Rragc, Ras-related GTP-binding protein C in Mus musculus (entries 1 to 165 of 331)

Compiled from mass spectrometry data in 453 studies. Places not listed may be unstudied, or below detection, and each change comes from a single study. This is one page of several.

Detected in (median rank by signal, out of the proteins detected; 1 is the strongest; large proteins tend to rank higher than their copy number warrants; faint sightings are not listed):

* MII oocytes; no. 550 of 5200 (3 studies, 540 to 1000)
* IMG microglial cells; no. 730 of 7700 (2 studies, 680 to 780)
* nucleus pulposus; no. 600 of 4300 (1 study)
* cultured microglia; no. 790 of 7000 (1 study)
* 2-cell embryo; no. 460 of 2200 (1 study)
* late 2-cell embryo; no. 710 of 5200 (2 studies, 420 to 1000)
* bone marrow-derived macrophages; no. 840 of 6100 (9 studies, middle half 780 to 1200)
* splenic red pulp macrophages; no. 880 of 6400 (1 study)
* late 1-cell embryo; no. 790 of 5200 (2 studies, 510 to 1100)
* alveolar macrophages; no. 730 of 4000 (1 study)
* reprogrammed hepatocytes; no. 770 of 3800 (1 study)
* oocytes; no. 660 of 2800 (6 studies, 270 to 3800)
* 4-cell embryo; no. 760 of 3600 (2 studies, 520 to 990)
* 1-cell embryo; no. 640 of 2500 (1 study)
* gonadal adipose tissue; no. 1100 of 6400 (1 study)
* macrophages; no. 1000 of 5500 (2 studies, 700 to 1300)
* liver-recruited macrophages; no. 920 of 4600 (1 study)
* 8-cell embryo; no. 860 of 3900 (2 studies, 540 to 1200)
* tenocytes; no. 1100 of 6200 (1 study)
* adipose tissue; no. 1200 of 6500 (1 study)
* ML-1 cells; no. 1300 of 7000 (1 study)
* morula; no. 1000 of 4300 (2 studies, 670 to 1400)
* C2C12 cells; no. 1200 of 6100 (2 studies, 1100 to 1400)
* lens fiber cells; no. 780 of 2300 (1 study)
* spinal cord macrophages; no. 1500 of 8400 (1 study)
* full-grown oocytes; no. 950 of 3200 (2 studies, 910 to 980)
* dorsal root ganglion macrophages; no. 750 of 1900 (1 study)
* diaphragm; no. 1400 of 6100 (1 study)
* microglia; no. 1400 of 6100 (8 studies, middle half 1000 to 1800)
* peritoneal macrophages; no. 1500 of 6800 (1 study)
* B16 cells; no. 1300 of 5600 (1 study)
* MH22a cells; no. 1400 of 6300 (1 study)
* blood myeloid cells; no. 1400 of 6000 (1 study)
* hematopoietic progenitor cells; no. 1500 of 6600 (1 study)
* oocytes and preimplantation embryos; no. 950 of 2600 (1 study)
* mast cells; no. 1600 of 6600 (1 study)
* dorsal root ganglion; no. 1600 of 6600 (2 studies, 1500 to 1600)
* hippocampal neurons; no. 1700 of 7300 (2 studies, 1100 to 2200)
* granulosa cells; no. 1100 of 3200 (1 study)
* bone marrow-derived dendritic cells; no. 1100 of 3200 (1 study)
* MutuDC cells; no. 1600 of 6400 (1 study)
* epididymal white adipose tissue; no. 1600 of 6200 (3 studies, 1200 to 2600)
* 3T3-L1 adipocytes; no. 1100 of 3000 (1 study)
* brown adipose tissue; no. 1500 of 4600 (9 studies, middle half 1400 to 1900)
* cancer-associated fibroblasts; no. 1600 of 5500 (1 study)
* thoracic aorta; no. 1900 of 7900 (1 study)
* lung tumor; no. 1600 of 5500 (1 study)
* hypothalamus; no. 1700 of 6300 (5 studies, 1300 to 2100)
* GT1-7 cells; no. 1400 of 3700 (1 study)
* reticulocytes; no. 990 of 1900 (1 study)
* spinal cord neural stem cells; no. 1700 of 5400 (1 study)
* skin; no. 1700 of 5500 (2 studies, 1300 to 2000)
* T cells; no. 1700 of 5700 (2 studies, 1000 to 2400)
* activated B cells; no. 2000 of 7800 (2 studies, 1300 to 2700)
* midbrain; no. 1600 of 5100 (1 study)
* immortalized macrophages; no. 1600 of 4900 (1 study)
* lung neutrophils; no. 1500 of 4200 (1 study)
* NIH-3T3 cells; no. 1700 of 5700 (5 studies, 1000 to 2800)
* podocytes; no. 2000 of 7400 (1 study)
* subcutaneous adipose tissue; no. 1800 of 6200 (2 studies, 1400 to 2200)
* thalamus; no. 2200 of 8800 (1 study)
* pre-B cells; no. 1300 of 3100 (1 study)
* spleen B cells; no. 1800 of 5900 (2 studies, 1600 to 2000)
* soleus muscle; no. 1600 of 4800 (5 studies, 1000 to 2800)
* astrocytes; no. 1900 of 6200 (1 study)
* liver endothelial cells; no. 1500 of 4100 (1 study)
* natural killer cells; no. 1600 of 4600 (2 studies, 1500 to 1800)
* LLC cells; no. 1800 of 5500 (1 study)
* forebrain; no. 2100 of 7600 (1 study)
* Neuro-2a cells; no. 2100 of 7200 (2 studies, 1900 to 2300)
* kidney glomerulus; no. 2300 of 8800 (1 study)
* liver sinusoidal endothelial cells; no. 2000 of 6500 (1 study)
* Pfa1 cells; no. 1600 of 4100 (1 study)
* rectus femoris muscle; no. 1300 of 2700 (1 study)
* visceral adipose tissue; no. 2000 of 6300 (2 studies, 1500 to 2500)
* bone marrow; no. 2200 of 7600 (2 studies, 2100 to 2300)
* ventral tegmental area; no. 1400 of 3200 (1 study)
* MIN6 cells; no. 1900 of 5600 (2 studies, 1500 to 2300)
* peritoneal mast cells; no. 1800 of 4700 (1 study)
* tendon; no. 1500 of 3600 (1 study)
* spleen; no. 2200 of 7000 (10 studies, middle half 2000 to 2900)
* Th2 cells; no. 2200 of 7200 (2 studies, 2100 to 2400)
* pancreatic cancer cells; no. 2200 of 7100 (1 study)
* sciatic nerve; no. 1900 of 5500 (4 studies, 1400 to 2600)
* pancreas; no. 2300 of 7400 (2 studies, 2100 to 2400)
* pericytes; no. 1900 of 5000 (1 study)
* gastric epithelial cells; no. 1800 of 4400 (1 study)
* corpus callosum; no. 1900 of 5100 (2 studies, 1700 to 2200)
* AML12 cells; no. 2000 of 5800 (2 studies)
* lymph node T cells; no. 2300 of 7000 (1 study)
* mixed forebrain culture; no. 1600 of 3300 (1 study)
* embryonic fibroblasts; no. 2200 of 6500 (15 studies, middle half 1600 to 2600)
* cortical thymic epithelial cells; no. 1500 of 2900 (1 study)
* mammary tumor cells; no. 1400 of 2700 (1 study)
* subcutaneous white adipose tissue; no. 2200 of 6100 (3 studies, 1300 to 2900)
* neural retina; no. 2200 of 6200 (2 studies)
* brain; no. 2100 of 5800 (31 studies, middle half 1800 to 2500)
* CD4+ T cells; no. 2400 of 7100 (6 studies, 1700 to 3100)
* blastocyst; no. 2000 of 5100 (2 studies)
* Hepa 1-6 cells; no. 2200 of 6100 (2 studies, 2100 to 2300)
* striatum; no. 2200 of 6100 (6 studies, 1400 to 4100)
* B cells; no. 2300 of 6000 (3 studies, 1800 to 3100)
* lens; no. 1600 of 3100 (2 studies, 1200 to 2100)
* marginal zone B cells; no. 2100 of 4900 (1 study)
* splenic marginal zone B cells; no. 2100 of 4900 (1 study)
* bone marrow neutrophils; no. 1900 of 4100 (2 studies, 1800 to 2000)
* cerebellum; no. 2300 of 6000 (5 studies, 1900 to 3200)
* fibroblasts; no. 2400 of 6400 (2 studies, 1900 to 2900)
* lung; no. 2500 of 6600 (11 studies, middle half 2200 to 3100)
* gonadal white adipocytes; no. 2600 of 7600 (1 study)
* brainstem; no. 2100 of 5000 (2 studies, 2100 to 2200)
* cerebral cortex; no. 2400 of 6300 (11 studies, middle half 2100 to 2800)
* calvarial osteoblasts; no. 2200 of 4800 (1 study)
* primary neurons; no. 3000 of 9200 (1 study)
* stomach; no. 2700 of 7700 (3 studies, 2200 to 3500)
* kidney; no. 2400 of 5900 (17 studies, middle half 2200 to 2600)
* heart; no. 2200 of 4700 (16 studies, middle half 1900 to 2400)
* γδT17 cells; no. 2500 of 6100 (1 study)
* B16-F10 cells; no. 2700 of 7400 (1 study)
* neuroblastoma tumor; no. 2900 of 8200 (2 studies, 2000 to 3800)
* hippocampus; no. 2200 of 4900 (29 studies, middle half 2000 to 2600)
* thymus; no. 2800 of 7900 (2 studies, 1800 to 3800)
* colon epithelial cells; no. 2600 of 6800 (3 studies, 2600 to 3700)
* kidney medullary cells; no. 2100 of 4200 (1 study)
* pancreatic islets; no. 3000 of 8400 (3 studies, 2200 to 3100)
* cytotoxic T cells; no. 2600 of 6600 (5 studies, 2100 to 3400)
* CD8+ T cells; no. 2700 of 6800 (9 studies, middle half 2400 to 2800)
* embryo; no. 2400 of 5400 (2 studies, 1200 to 3600)
* large intestine; no. 2800 of 7300 (1 study)
* immortalized bone marrow-derived macrophages; no. 2300 of 4800 (4 studies, 900 to 3200)
* pulmonary artery smooth muscle cells; no. 1500 of 2200 (1 study)
* forebrain excitatory neurons; no. 2200 of 4700 (1 study)
* spinal cord; no. 2400 of 5400 (2 studies, 1800 to 3000)
* retina; no. 2400 of 5400 (6 studies, 1900 to 3200)
* blood basophils; no. 2000 of 3700 (1 study)
* ovary; no. 2700 of 6900 (2 studies, 2400 to 3000)
* C2C12 myotubes; no. 2000 of 3800 (3 studies, 2000 to 2600)
* prefrontal cortex; no. 2500 of 5500 (2 studies, 2400 to 2500)
* synovial fluid cells; no. 1900 of 3100 (1 study)
* muscle; no. 2000 of 3500 (1 study)
* skin fibroblasts; no. 2500 of 5400 (1 study)
* Ba/F3 cells; no. 2400 of 4900 (1 study)
* cortico-hippocampal neurons; no. 2100 of 3800 (1 study)
* somites; no. 2900 of 7500 (1 study)
* aorta; no. 2200 of 4400 (3 studies, 2200 to 2600)
* cultured hippocampal neurons; no. 2300 of 4400 (1 study)
* small intestine; no. 2600 of 6000 (2 studies, 2000 to 3300)
* Th17 cells; no. 1900 of 3100 (1 study)
* lineage-negative bone marrow cells; no. 2200 of 4000 (1 study)
* skeletal muscle; no. 2000 of 3500 (6 studies, 1300 to 3900)
* muscle stem cells; no. 2700 of 5900 (2 studies, 2600 to 2700)
* peritoneal exudate cells; no. 2400 of 4700 (1 study)
* heart left ventricle; no. 2100 of 3700 (2 studies, 1500 to 2700)
* peripheral nerve; no. 1900 of 2900 (1 study)
* anterior presomitic mesoderm; no. 3100 of 7500 (1 study)
* colon epithelium (Mus musculus with Citrobacter rodentium); no. 2800 of 6300 (1 study)
* spinal cord stem cell cultures; no. 2500 of 4900 (1 study)
* naive CD8+ T cells; no. 2500 of 4700 (2 studies, 2200 to 2800)
* J774A.1 cells; no. 2800 of 5900 (1 study)
* saliva; no. 1900 of 2700 (1 study)
* hepatoma cells; no. 3300 of 8600 (1 study)
* mini-oocytes; no. 2800 of 6000 (1 study)
* glomeruli; no. 3600 of 9700 (1 study)
* posterior presomitic mesoderm; no. 3100 of 7400 (1 study)
* hepatocytes; no. 3000 of 6600 (3 studies, 1100 to 5000)